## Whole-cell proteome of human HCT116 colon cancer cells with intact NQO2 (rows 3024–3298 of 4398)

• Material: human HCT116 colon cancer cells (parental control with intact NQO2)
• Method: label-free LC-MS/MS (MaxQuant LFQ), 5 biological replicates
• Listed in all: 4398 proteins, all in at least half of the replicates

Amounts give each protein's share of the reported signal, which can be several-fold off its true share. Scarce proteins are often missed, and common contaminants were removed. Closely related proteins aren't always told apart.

rank	gene	accession	share (ppm)	detected in
3024	PPIG	Q13427	14	5/5
3025	SLC25A4	P12235	14	5/5
3026	MRPS11	P82912	14	5/5
3027	SEC63	Q9UGP8	14	5/5
3028	UBE2A	P49459	14	5/5
3029	GLA	P06280	14	5/5
3030	GM2A	P17900	14	5/5
3031	HS1BP3	Q53T59	14	5/5
3032	PRC1	O43663	14	5/5
3033	TRRAP	Q9Y4A5	14	5/5
3034	GDF15	Q99988	14	5/5
3035	COX7A2L	O14548	14	5/5
3036	SLAIN2	Q9P270	14	5/5
3037	GLRX5	Q86SX6	14	5/5
3038	FLOT1	O75955	14	5/5
3039	NOL9	Q5SY16	14	5/5
3040	NUDT3	O95989	14	5/5
3041	AKAP13	Q12802	14	5/5
3042	PSMF1	Q92530	14	5/5
3043	ORC5	O43913	14	5/5
3044	METTL14	Q9HCE5	14	5/5
3045	MRPS16	Q9Y3D3	14	5/5
3046	CHMP2B	Q9UQN3	14	5/5
3047	PLD3	Q8IV08	14	5/5
3048	MBD3	O95983	14	5/5
3049	NDUFA11	Q86Y39	14	5/5
3050	SPECC1	Q5M775	14	5/5
3051	LRRC41	Q15345	14	5/5
3052	SH2D4A	Q9H788	14	5/5
3053	GLYR1	Q49A26	14	5/5
3054	PPP1R18	Q6NYC8	14	5/5
3055	TNRC6B	Q9UPQ9	14	5/5
3056	AFG2B	Q9BVQ7	14	5/5
3057	SNX4	O95219	14	5/5
3058	MRPS14	O60783	14	5/5
3059	NUP43	Q8NFH3	14	5/5
3060	AMPD2	Q01433	14	5/5
3061	TIMM17A	Q99595	14	5/5
3062	MAP7D1	Q3KQU3	14	5/5
3063	WRAP53	Q9BUR4	14	4/5
3064	INTS2	Q9H0H0	14	5/5
3065	NEDD1	Q8NHV4	14	5/5
3066	KIAA1143	Q96AT1	14	5/5
3067	PDCD2L	Q9BRP1	14	5/5
3068	RWDD1	Q9H446	14	5/5
3069	LAMP2	P13473	14	5/5
3070	ZNF428	Q96B54	13	5/5
3071	NHSL3	Q9P206	13	5/5
3072	CDK6	Q00534	13	4/5
3073	MAPK14	Q16539	13	5/5
3074	ELOVL1	Q9BW60	13	5/5
3075	PLCD3	Q8N3E9	13	5/5
3076	ELP4	Q96EB1	13	5/5
3077	CCDC50	Q8IVM0	13	3/5
3078	TMEM126A	Q9H061	13	5/5
3079	EXOSC4	Q9NPD3	13	5/5
3080	MRPL10	Q7Z7H8	13	5/5
3081	INTS4	Q96HW7	13	5/5
3082	MRFAP1/MRFAP1L1	Q9Y605	13	3/5
3083	VAMP7	P51809	13	5/5
3084	VPS4A	Q9UN37	13	5/5
3085	ARHGEF10	O15013	13	5/5
3086	MTCH1	Q9NZJ7	13	5/5
3087	P3H1	Q32P28	13	4/5
3088	CFAP36	Q96G28	13	5/5
3089	TRNT1	Q96Q11	13	5/5
3090	BAX	Q07812	13	4/5
3091	NECAP1	Q8NC96	13	5/5
3092	MED12	Q93074	13	5/5
3093	GUSB	P08236	13	5/5
3094	ARHGEF12	Q9NZN5	13	5/5
3095	ECD	O95905	13	5/5
3096	MEPCE	Q7L2J0	13	5/5
3097	POLE	Q07864	13	5/5
3098	RRP8	O43159	13	5/5
3099	CTH	P32929	13	4/5
3100	MED15	Q96RN5	13	5/5
3101	MARCHF5	Q9NX47	13	5/5
3102	CASP6	P55212	13	5/5
3103	WNK1	Q9H4A3	13	5/5
3104	SLC44A2	Q8IWA5	13	5/5
3105	RFK	Q969G6	13	5/5
3106	MCM3AP	O60318	13	5/5
3107	NAB2	Q15742	13	5/5
3108	ACTR1B	P42025	13	5/5
3109	SMG9	Q9H0W8	13	5/5
3110	XPO4	Q9C0E2	13	5/5
3111	DDA1	Q9BW61	13	5/5
3112	TMX3	Q96JJ7	13	5/5
3113	EXOC7	Q9UPT5	13	5/5
3114	VPS25	Q9BRG1	13	5/5
3115	AAGAB	Q6PD74	13	5/5
3116	THOC5	Q13769	13	5/5
3117	STX6	O43752	13	5/5
3118	RAC2	P15153	13	5/5
3119	DNAJB12	Q9NXW2	13	5/5
3120	DNASE2	O00115	13	5/5
3121	ASF1A	Q9Y294	13	5/5
3122	TSC22D1	Q15714	13	5/5
3123	FAM114A2	Q9NRY5	13	5/5
3124	COG8	Q96MW5	13	5/5
3125	B3GAT3	O94766	13	5/5
3126	TIMM13	Q9Y5L4	13	5/5
3127	PPTC7	Q8NI37	13	5/5
3128	WDR6	Q9NNW5	13	5/5
3129	CKS1B	P61024	13	5/5
3130	RIOK2	Q9BVS4	13	5/5
3131	EPN1	Q9Y6I3	12	5/5
3132	GABPA	Q06546	12	5/5
3133	CCZ1/CCZ1B	P86791	12	5/5
3134	UTP25	Q68CQ4	12	5/5
3135	MYADM	Q96S97	12	5/5
3136	SCARB1	Q8WTV0	12	5/5
3137	PRKD2	Q9BZL6	12	4/5
3138	NAPA	P54920	12	5/5
3139	NSUN4	Q96CB9	12	5/5
3140	NUDT4	Q9NZJ9	12	5/5
3141	SSH3	Q8TE77	12	5/5
3142	SEC62	Q99442	12	5/5
3143	COQ9	O75208	12	5/5
3144	RAD50	Q92878	12	5/5
3145	GCC2	Q8IWJ2	12	5/5
3146	GOLPH3	Q9H4A6	12	5/5
3147	VPS13C	Q709C8	12	5/5
3148	PTER	Q96BW5	12	5/5
3149	LZTFL1	Q9NQ48	12	5/5
3150	MRPL17	Q9NRX2	12	5/5
3151	CHMP4A	Q9BY43	12	5/5
3152	TACC2	O95359	12	5/5
3153	CNOT10	Q9H9A5	12	5/5
3154	SMAD3	P84022	12	5/5
3155	CCDC12	Q8WUD4	12	4/5
3156	MCU	Q8NE86	12	5/5
3157	ABCB6	Q9NP58	12	5/5
3158	MRPL32	Q9BYC8	12	5/5
3159	SENP3	Q9H4L4	12	5/5
3160	UNC119B	A6NIH7	12	5/5
3161	SMG8	Q8ND04	12	5/5
3162	PI4KA	P42356	12	5/5
3163	COX11	Q9Y6N1	12	5/5
3164	POFUT1	Q9H488	12	5/5
3165	ELMO2	Q96JJ3	12	5/5
3166	PPM1B	O75688	12	5/5
3167	GTF3C2	Q8WUA4	12	5/5
3168	GRIPAP1	Q4V328	12	5/5
3169	GALNT2	Q10471	12	5/5
3170	TEAD1	P28347	12	5/5
3171	COMMD2	Q86X83	12	5/5
3172	SLC16A1	P53985	12	5/5
3173	ZNFX1	Q9P2E3	12	5/5
3174	PRKAR2B	P31323	12	5/5
3175	SLC25A12	O75746	12	5/5
3176	WBP2	Q969T9	12	5/5
3177	SDSL	Q96GA7	12	5/5
3178	GSDMD	P57764	12	5/5
3179	PISD	Q9UG56	12	5/5
3180	FAM136A	Q96C01	12	5/5
3181	RABEP2	Q9H5N1	12	5/5
3182	PMVK	Q15126	12	5/5
3183	ADISSP	Q9GZN8	12	5/5
3184	WAPL	Q7Z5K2	12	5/5
3185	PGLS	O95336	12	4/5
3186	STX3	Q13277	12	5/5
3187	GPX4	P36969	12	5/5
3188	HSD17B11	Q8NBQ5	12	5/5
3189	CD276	Q5ZPR3	12	5/5
3190	RTF1	Q92541	12	5/5
3191	LRRC57	Q8N9N7	12	5/5
3192	CD58	P19256	12	5/5
3193	GATB	O75879	12	5/5
3194	REEP5	Q00765	12	5/5
3195	RABGAP1	Q9Y3P9	12	5/5
3196	PPP4R1	Q8TF05	12	5/5
3197	NFYA	P23511	12	5/5
3198	SYNJ2BP	P57105	12	5/5
3199	ATPAF2	Q8N5M1	12	5/5
3200	CDK12	Q9NYV4	12	5/5
3201	FANCD2	Q9BXW9	12	5/5
3202	COG3	Q96JB2	12	5/5
3203	CHMP7	Q8WUX9	12	5/5
3204	BUB1B	O60566	12	5/5
3205	CNOT7	Q9UIV1	12	5/5
3206	ARHGAP17	Q68EM7	12	5/5
3207	FXN	Q16595	12	4/5
3208	INPPL1	O15357	12	4/5
3209	LSM3	P62310	12	5/5
3210	UNK	Q9C0B0	12	5/5
3211	ATP6V0D1	P61421	12	5/5
3212	TFDP1	Q14186	12	5/5
3213	ANKRD28	O15084	12	5/5
3214	BCL7C	Q8WUZ0	12	5/5
3215	MRPL18	Q9H0U6	11	5/5
3216	TBC1D2	Q9BYX2	11	5/5
3217	SP1	P08047	11	5/5
3218	ZC3HC1	Q86WB0	11	5/5
3219	PPIP5K2	O43314	11	5/5
3220	RALB	P11234	11	5/5
3221	CIAO3	Q9H6Q4	11	5/5
3222	HSDL1	Q3SXM5	11	5/5
3223	VPS18	Q9P253	11	4/5
3224	RPIA	P49247	11	5/5
3225	ATG16L1	Q676U5	11	5/5
3226	GLB1	P16278	11	5/5
3227	KMT2A	Q03164	11	4/5
3228	ZMYM3	Q14202	11	5/5
3229	AKT1	P31749	11	5/5
3230	NUDT9	Q9BW91	11	5/5
3231	SEPTIN6	Q14141	11	5/5
3232	NCK1	P16333	11	5/5
3233	SKIC2	Q15477	11	5/5
3234	PAXX	Q9BUH6	11	5/5
3235	LZIC	Q8WZA0	11	5/5
3236	TOM1L2	Q6ZVM7	11	5/5
3237	NUB1	Q9Y5A7	11	5/5
3238	PTDSS1	P48651	11	5/5
3239	NDUFB5	O43674	11	4/5
3240	LAGE3	Q14657	11	5/5
3241	TNFRSF10A	O00220	11	5/5
3242	DOCK11	Q5JSL3	11	5/5
3243	PTPN12	Q05209	11	5/5
3244	PEX19	P40855	11	5/5
3245	TYMP	P19971	11	5/5
3246	AK6	Q9Y3D8	11	5/5
3247	OGFOD1	Q8N543	11	5/5
3248	MT2A/MT1G	P02795	11	5/5
3249	RHOT1	Q8IXI2	11	5/5
3250	RTCA	O00442	11	5/5
3251	SRBD1	Q8N5C6	11	5/5
3252	OSGEP	Q9NPF4	11	5/5
3253	DR1	Q01658	11	5/5
3254	GALNT1	Q10472	11	5/5
3255	CTSA	P10619	11	5/5
3256	ORC2	Q13416	11	5/5
3257	RRP36	Q96EU6	11	5/5
3258	PANK3	Q9H999	11	5/5
3259	SEC11A	P67812	11	5/5
3260	SLC44A1	Q8WWI5	11	5/5
3261	IKBIP	Q70UQ0	11	4/5
3262	GTF2H2/GTF2H2C	Q13888	11	4/5
3263	INPP1	P49441	11	5/5
3264	TMED8	Q6PL24	11	5/5
3265	UBE2R2	Q712K3	11	5/5
3266	MIA2	Q96PC5	11	5/5
3267	C17orf75	Q9HAS0	11	5/5
3268	CYBC1	Q9BQA9	11	5/5
3269	MRPL23	Q16540	11	5/5
3270	PML	P29590	11	5/5
3271	ZNF24	P17028	11	5/5
3272	VSNL1	P62760	11	5/5
3273	MYO5B	Q9ULV0	11	5/5
3274	IRAK1	P51617	11	5/5
3275	RBM27	Q9P2N5	11	5/5
3276	FAH	P16930	11	5/5
3277	KIF22	Q14807	11	5/5
3278	AGTRAP	Q6RW13	11	5/5
3279	YIPF3	Q9GZM5	11	5/5
3280	OTUD4	Q01804	11	5/5
3281	ITGB5	P18084	11	5/5
3282	BDH1	Q02338	11	5/5
3283	ORC4	O43929	11	5/5
3284	ITGA5	P08648	11	5/5
3285	MRPS10	P82664	11	5/5
3286	MMGT1	Q8N4V1	11	5/5
3287	QSER1	Q2KHR3	11	5/5
3288	GOLIM4	O00461	11	5/5
3289	MRM1	Q6IN84	11	5/5
3290	NABP2	Q9BQ15	11	5/5
3291	VPS53	Q5VIR6	11	4/5
3292	GPC1	P35052	11	5/5
3293	MRPL11	Q9Y3B7	11	5/5
3294	DCUN1D5	Q9BTE7	11	5/5
3295	PPP6R2	O75170	11	5/5
3296	DOCK9	Q9BZ29	11	5/5
3297	KNOP1	Q1ED39	11	5/5
3298	ARK2N	Q96B23	11	5/5